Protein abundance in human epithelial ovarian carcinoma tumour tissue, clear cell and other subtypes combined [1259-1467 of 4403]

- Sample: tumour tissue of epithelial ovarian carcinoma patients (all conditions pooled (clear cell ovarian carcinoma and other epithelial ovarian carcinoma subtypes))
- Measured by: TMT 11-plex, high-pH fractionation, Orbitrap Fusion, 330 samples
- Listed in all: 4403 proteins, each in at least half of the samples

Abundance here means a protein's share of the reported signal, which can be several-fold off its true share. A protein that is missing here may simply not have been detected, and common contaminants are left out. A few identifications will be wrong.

1259. PTK2 Focal adhesion kinase 1 [Q05397] | 0.012%
1260. LYPLA1 Acyl-protein thioesterase 1 [O75608] | 0.012%
1261. EIF3E Eukaryotic translation initiation factor 3 subunit E [P60228] | 0.012%
1262. ERH Enhancer of rudimentary homolog [P84090] | 0.012%
1263. EIF3G Eukaryotic translation initiation factor 3 subunit G [O75821] | 0.012%
1264. UNC45A Protein unc-45 homolog A [Q9H3U1] | 0.012%
1265. ALDH4A1 Delta-1-pyrroline-5-carboxylate dehydrogenase, mitochondrial [P30038] | 0.012%
1266. IDH3A Isocitrate dehydrogenase [NAD] subunit alpha, mitochondrial [P50213] | 0.012%
1267. SAP18 Histone deacetylase complex subunit SAP18 [O00422] | 0.012%
1268. MAP1S Microtubule-associated protein 1S [Q66K74] | 0.012%
1269. SRP9 Signal recognition particle 9 kDa protein [P49458] | 0.011%
1270. SON Protein SON [P18583] | 0.011%
1271. FERMT2 Fermitin family homolog 2 [Q96AC1] | 0.011%
1272. XPNPEP1 Xaa-Pro aminopeptidase 1 [Q9NQW7] | 0.011%
1273. CKAP5 Cytoskeleton-associated protein 5 [Q14008] | 0.011%
1274. NDUFA9 NADH dehydrogenase [ubiquinone] 1 alpha subcomplex subunit 9, mitochondrial [Q16795] | 0.011%
1275. PTGR1 Prostaglandin reductase 1 [Q14914] | 0.011%
1276. F11R Junctional adhesion molecule A [Q9Y624] | 0.011%
1277. PPIF Peptidyl-prolyl cis-trans isomerase F, mitochondrial [P30405] | 0.011%
1278. ACOT1 Acyl-coenzyme A thioesterase 1 [Q86TX2] | 0.011%
1279. FERMT3 Fermitin family homolog 3 [Q86UX7] | 0.011%
1280. SRSF11 Serine/arginine-rich splicing factor 11 [Q05519] | 0.011%
1281. APOC1 Apolipoprotein C-I [P02654] | 0.011%
1282. TBL1XR1 F-box-like/WD repeat-containing protein TBL1XR1 [Q9BZK7] | 0.011%
1283. EIF4A2 Eukaryotic initiation factor 4A-II [Q14240] | 0.011%
1284. GALK1 Galactokinase [P51570] | 0.011%
1285. IGKV3D-11 Immunoglobulin kappa variable 3D-11 [A0A0A0MRZ8] | 0.011%
1286. GFM1 Elongation factor G, mitochondrial [Q96RP9] | 0.011%
1287. XDH Xanthine dehydrogenase/oxidase [P47989] | 0.011%
1288. MTAP S-methyl-5'-thioadenosine phosphorylase [Q13126] | 0.011%
1289. DDX6 Probable ATP-dependent RNA helicase DDX6 [P26196] | 0.011%
1290. ARFGEF1 Brefeldin A-inhibited guanine nucleotide-exchange protein 1 [Q9Y6D6] | 0.011%
1291. ME2 NAD-dependent malic enzyme, mitochondrial [P23368] | 0.011%
1292. EIF5 Eukaryotic translation initiation factor 5 [P55010] | 0.011%
1293. VDAC3 Non-selective voltage-gated ion channel VDAC3 [Q9Y277] | 0.011%
1294. MPST 3-mercaptopyruvate sulfurtransferase [P25325] | 0.011%
1295. PHPT1 14 kDa phosphohistidine phosphatase [Q9NRX4] | 0.011%
1296. LEMD2 LEM domain-containing protein 2 [Q8NC56] | 0.011%
1297. NSFL1C NSFL1 cofactor p47 [Q9UNZ2] | 0.011%
1298. GLRX Glutaredoxin-1 [P35754] | 0.011%
1299. SSR1 Translocon-associated protein subunit alpha [P43307] | 0.011%
1300. DHRS7 Dehydrogenase/reductase SDR family member 7 [Q9Y394] | 0.011%
1301. MUC16 Mucin-16 [Q8WXI7] | 0.011%
1302. CMPK1 UMP-CMP kinase [P30085] | 0.011%
1303. NOMO2 BOS complex subunit NOMO2 [Q5JPE7] | 0.011%, detected in 280 of 330
1304. GALE UDP-glucose 4-epimerase [Q14376] | 0.011%
1305. KLKB1 Plasma kallikrein [P03952] | 0.011%
1306. COMP Cartilage oligomeric matrix protein [P49747] | 0.011%, detected in 320 of 330
1307. HIBADH 3-hydroxyisobutyrate dehydrogenase, mitochondrial [P31937] | 0.011%
1308. FBN2 Fibrillin-2 [P35556] | 0.011%
1309. CRIP1 Cysteine-rich protein 1 [P50238] | 0.011%, detected in 310 of 330
1310. PSMB3 Proteasome subunit beta type-3 [P49720] | 0.011%
1311. CHMP1B Charged multivesicular body protein 1b [Q7LBR1] | 0.011%
1312. FOLR1 Folate receptor alpha [P15328] | 0.011%
1313. XPO7 Exportin-7 [Q9UIA9] | 0.011%
1314. HLA-DRA HLA class II histocompatibility antigen, DR alpha chain [P01903] | 0.011%
1315. GDI1 Rab GDP dissociation inhibitor alpha [P31150] | 0.011%
1316. ISG15 Ubiquitin-like protein ISG15 [P05161] | 0.011%
1317. THUMPD1 THUMP domain-containing protein 1 [Q9NXG2] | 0.011%
1318. PSMD6 26S proteasome non-ATPase regulatory subunit 6 [Q15008] | 0.011%
1319. PABPN1 Polyadenylate-binding protein 2 [Q86U42] | 0.011%
1320. EIF3F Eukaryotic translation initiation factor 3 subunit F [O00303] | 0.011%
1321. PXDN Peroxidasin homolog [Q92626] | 0.011%
1322. AGT Angiotensinogen [P01019] | 0.011%
1323. COL8A1 Collagen alpha-1(VIII) chain [P27658] | 0.011%, detected in 320 of 330
1324. GBE1 1,4-alpha-glucan-branching enzyme [Q04446] | 0.011%
1325. KLC1 Kinesin light chain 1 [Q07866] | 0.011%
1326. PSMA2 Proteasome subunit alpha type-2 [P25787] | 0.011%
1327. PRPS2 Ribose-phosphate pyrophosphokinase 2 [P11908] | 0.011%
1328. SNX1 Sorting nexin-1 [Q13596] | 0.011%
1329. OAT Ornithine aminotransferase, mitochondrial [P04181] | 0.011%
1330. VAPB Vesicle-associated membrane protein-associated protein B/C [O95292] | 0.011%
1331. GSTA1 Glutathione S-transferase A1 [P08263] | 0.011%, detected in 300 of 330
1332. BANF1 Barrier-to-autointegration factor [O75531] | 0.011%
1333. UBE2M NEDD8-conjugating enzyme Ubc12 [P61081] | 0.011%
1334. PRRC1 Protein PRRC1 [Q96M27] | 0.011%
1335. NAPSA Napsin-A [O96009] | 0.011%
1336. NUTF2 Nuclear transport factor 2 [P61970] | 0.011%
1337. GALNT2 Polypeptide N-acetylgalactosaminyltransferase 2 [Q10471] | 0.011%
1338. PDCD4 Programmed cell death protein 4 [Q53EL6] | 0.011%
1339. IPO7 Importin-7 [O95373] | 0.011%
1340. UBE2I SUMO-conjugating enzyme UBC9 [P63279] | 0.011%
1341. MRE11 Double-strand break repair protein MRE11 [P49959] | 0.011%
1342. RBM8A RNA-binding protein 8A [Q9Y5S9] | 0.011%
1343. CYBA Cytochrome b-245 light chain [P13498] | 0.011%
1344. H3-3A Histone H3.3 [P84243] | 0.011%
1345. UCHL1 Ubiquitin carboxyl-terminal hydrolase isozyme L1 [P09936] | 0.011%
1346. NAXE NAD(P)H-hydrate epimerase [Q8NCW5] | 0.011%
1347. NUP155 Nuclear pore complex protein Nup155 [O75694] | 0.011%
1348. CPB2 Carboxypeptidase B2 [Q96IY4] | 0.011%
1349. PTGS1 Prostaglandin G/H synthase 1 [P23219] | 0.011%
1350. CARHSP1 Calcium-regulated heat-stable protein 1 [Q9Y2V2] | 0.011%
1351. RBM12 RNA-binding protein 12 [Q9NTZ6] | 0.011%
1352. HK2 Hexokinase-2 [P52789] | 0.011%
1353. SRP72 Signal recognition particle subunit SRP72 [O76094] | 0.011%
1354. SLC2A1 Solute carrier family 2, facilitated glucose transporter member 1 [P11166] | 0.011%
1355. TNS1 Tensin-1 [Q9HBL0] | 0.011%
1356. PARP4 Protein mono-ADP-ribosyltransferase PARP4 [Q9UKK3] | 0.011%
1357. IGHV4-34 Immunoglobulin heavy variable 4-34 [P06331] | 0.011%
1358. JPT2 Jupiter microtubule associated homolog 2 [Q9H910] | 0.011%
1359. SMAP Small acidic protein [O00193] | 0.01%
1360. SCAMP3 Secretory carrier-associated membrane protein 3 [O14828] | 0.01%
1361. UQCRQ Cytochrome b-c1 complex subunit 8 [O14949] | 0.01%
1362. ACBD3 Golgi resident protein GCP60 [Q9H3P7] | 0.01%
1363. PEPD Xaa-Pro dipeptidase [P12955] | 0.01%
1364. RPS27L Ribosomal protein eS27-like [Q71UM5] | 0.01%, detected in 260 of 330
1365. SH3GL1 Endophilin-A2 [Q99961] | 0.01%
1366. LYPLA2 Acyl-protein thioesterase 2 [O95372] | 0.01%
1367. BTF3 Transcription factor BTF3 [P20290] | 0.01%
1368. NUDT5 ADP-sugar pyrophosphatase [Q9UKK9] | 0.01%
1369. CLTB Clathrin light chain B [P09497] | 0.01%
1370. MCM5 DNA replication licensing factor MCM5 [P33992] | 0.01%
1371. STRAP Serine-threonine kinase receptor-associated protein [Q9Y3F4] | 0.01%
1372. TWF1 Twinfilin-1 [Q12792] | 0.01%
1373. SERPINB9 Serpin B9 [P50453] | 0.01%
1374. TUBB3 Tubulin beta-3 chain [Q13509] | 0.01%
1375. LLGL2 LLGL scribble cell polarity complex component 2 [Q6P1M3] | 0.01%
1376. NHERF1 Na(+)/H(+) exchange regulatory cofactor NHE-RF1 [O14745] | 0.01%
1377. VWA1 von Willebrand factor A domain-containing protein 1 [Q6PCB0] | 0.01%
1378. ATL3 Atlastin-3 [Q6DD88] | 0.01%
1379. ITGB4 Integrin beta-4 [P16144] | 0.01%
1380. PITPNB Phosphatidylinositol transfer protein beta isoform [P48739] | 0.01%
1381. TXNDC17 Thioredoxin domain-containing protein 17 [Q9BRA2] | 0.01%
1382. SAMM50 Sorting and assembly machinery component 50 homolog [Q9Y512] | 0.01%
1383. COPG2 Coatomer subunit gamma-2 [Q9UBF2] | 0.01%
1384. UBE2V1 Ubiquitin-conjugating enzyme E2 variant 1 [Q13404] | 0.01%
1385. CPSF7 Cleavage and polyadenylation specificity factor subunit 7 [Q8N684] | 0.01%
1386. ARL8B ADP-ribosylation factor-like protein 8B [Q9NVJ2] | 0.01%
1387. MTREX Exosome RNA helicase MTR4 [P42285] | 0.01%
1388. TJP2 Tight junction protein 2 [Q9UDY2] | 0.01%
1389. ALDH1B1 Aldehyde dehydrogenase X, mitochondrial [P30837] | 0.01%
1390. RAB1B Ras-related protein Rab-1B [Q9H0U4] | 0.01%
1391. EWSR1 RNA-binding protein EWS [Q01844] | 0.01%
1392. PICALM Phosphatidylinositol-binding clathrin assembly protein [Q13492] | 0.01%
1393. GOLM1 Golgi membrane protein 1 [Q8NBJ4] | 0.01%
1394. PGRMC2 Membrane-associated progesterone receptor component 2 [O15173] | 0.01%
1395. S100A10 Protein S100-A10 [P60903] | 0.01%
1396. PGM5 Phosphoglucomutase-like protein 5 [Q15124] | 0.01%
1397. BROX BRO1 domain-containing protein BROX [Q5VW32] | 0.01%
1398. PSMD14 26S proteasome non-ATPase regulatory subunit 14 [O00487] | 0.01%
1399. ATP6V1C1 V-type proton ATPase subunit C 1 [P21283] | 0.01%
1400. PSIP1 PC4 and SFRS1-interacting protein [O75475] | 0.01%
1401. MAGOH Protein mago nashi homolog [P61326] | 0.01%
1402. RBM47 RNA-binding protein 47 [A0AV96] | 0.01%
1403. SUN2 SUN domain-containing protein 2 [Q9UH99] | 0.01%
1404. ASL Argininosuccinate lyase [P04424] | 0.01%
1405. COL15A1 Collagen alpha-1(XV) chain [P39059] | 0.01%
1406. PTPN1 Tyrosine-protein phosphatase non-receptor type 1 [P18031] | 0.01%
1407. SNX5 Sorting nexin-5 [Q9Y5X3] | 0.01%
1408. GPX1 Glutathione peroxidase 1 [P07203] | 0.01%
1409. ATP6V1E1 V-type proton ATPase subunit E 1 [P36543] | 0.01%
1410. NDUFB10 NADH dehydrogenase [ubiquinone] 1 beta subcomplex subunit 10 [O96000] | 0.01%
1411. PHF5A PHD finger-like domain-containing protein 5A [Q7RTV0] | 0.01%
1412. ESRP1 Epithelial splicing regulatory protein 1 [Q6NXG1] | 0.01%
1413. ACTL6A Actin-like protein 6A [O96019] | 0.01%
1414. SCPEP1 Retinoid-inducible serine carboxypeptidase [Q9HB40] | 0.01%
1415. MCM3 DNA replication licensing factor MCM3 [P25205] | 0.01%
1416. NIPSNAP2 Protein NipSnap homolog 2 [O75323] | 0.01%
1417. CD63 CD63 antigen [P08962] | 0.01%
1418. ACSF2 Medium-chain acyl-CoA ligase ACSF2, mitochondrial [Q96CM8] | 0.01%
1419. PSMD12 26S proteasome non-ATPase regulatory subunit 12 [O00232] | 0.01%
1420. FKBP1A Peptidyl-prolyl cis-trans isomerase FKBP1A [P62942] | 0.01%
1421. DNAJA1 DnaJ homolog subfamily A member 1 [P31689] | 0.01%
1422. ZC3HAV1 Zinc finger CCCH-type antiviral protein 1 [Q7Z2W4] | 0.01%
1423. OAS3 2'-5'-oligoadenylate synthase 3 [Q9Y6K5] | 0.01%
1424. LAD1 Ladinin-1 [O00515] | 0.01%
1425. OSBP Oxysterol-binding protein 1 [P22059] | 0.01%
1426. SEC23IP SEC23-interacting protein [Q9Y6Y8] | 0.01%
1427. ADAM10 Disintegrin and metalloproteinase domain-containing protein 10 [O14672] | 0.0099%
1428. PRP4K Serine/threonine-protein kinase PRP4 homolog [Q13523] | 0.0099%
1429. PNPT1 Polyribonucleotide nucleotidyltransferase 1, mitochondrial [Q8TCS8] | 0.0099%
1430. HGS Hepatocyte growth factor-regulated tyrosine kinase substrate [O14964] | 0.0099%
1431. DDX18 ATP-dependent RNA helicase DDX18 [Q9NVP1] | 0.0099%
1432. ITPR3 Inositol 1,4,5-trisphosphate-gated calcium channel ITPR3 [Q14573] | 0.0099%
1433. PRPF40A Pre-mRNA-processing factor 40 homolog A [O75400] | 0.0099%
1434. GCA Grancalcin [P28676] | 0.0099%
1435. NOP2 28S rRNA (cytosine(4447)-C(5))-methyltransferase [P46087] | 0.0099%
1436. TUBB6 Tubulin beta-6 chain [Q9BUF5] | 0.0098%
1437. FMOD Fibromodulin [Q06828] | 0.0098%
1438. SNX9 Sorting nexin-9 [Q9Y5X1] | 0.0098%
1439. SPP1 Osteopontin [P10451] | 0.0098%
1440. SNRPA1 U2 small nuclear ribonucleoprotein A' [P09661] | 0.0098%
1441. RTCA RNA 3'-terminal phosphate cyclase [O00442] | 0.0098%
1442. ZRANB2 Zinc finger Ran-binding domain-containing protein 2 [O95218] | 0.0098%
1443. EIF3K Eukaryotic translation initiation factor 3 subunit K [Q9UBQ5] | 0.0098%
1444. WASF2 Actin-binding protein WASF2 [Q9Y6W5] | 0.0097%
1445. ATXN2L Ataxin-2-like protein [Q8WWM7] | 0.0097%
1446. TBL2 Transducin beta-like protein 2 [Q9Y4P3] | 0.0097%
1447. NFKB2 Nuclear factor NF-kappa-B p100 subunit [Q00653] | 0.0097%
1448. U2SURP U2 snRNP-associated SURP motif-containing protein [O15042] | 0.0097%
1449. TAPBP Tapasin [O15533] | 0.0097%
1450. PURA Transcriptional activator protein Pur-alpha [Q00577] | 0.0097%
1451. C2 Complement C2 [P06681] | 0.0097%
1452. ADD1 Alpha-adducin [P35611] | 0.0097%
1453. PROM1 Prominin-1 [O43490] | 0.0096%
1454. RSU1 Ras suppressor protein 1 [Q15404] | 0.0096%
1455. CDC42BPB Serine/threonine-protein kinase MRCK beta [Q9Y5S2] | 0.0096%
1456. MARCKSL1 MARCKS-related protein [P49006] | 0.0096%
1457. TSN Translin [Q15631] | 0.0096%
1458. ATP6V0D1 V-type proton ATPase subunit d 1 [P61421] | 0.0096%
1459. CDK5RAP3 CDK5 regulatory subunit-associated protein 3 [Q96JB5] | 0.0095%
1460. CTPS2 CTP synthase 2 [Q9NRF8] | 0.0095%
1461. ITGAM Integrin alpha-M [P11215] | 0.0095%
1462. TMEM33 Transmembrane protein 33 [P57088] | 0.0095%
1463. LBR Delta(14)-sterol reductase LBR [Q14739] | 0.0095%
1464. SEC61B Protein transport protein Sec61 subunit beta [P60468] | 0.0095%
1465. POLR2B DNA-directed RNA polymerase II subunit RPB2 [P30876] | 0.0095%
1466. MME Neprilysin [P08473] | 0.0095%
1467. SNTB2 Beta-2-syntrophin [Q13425] | 0.0095%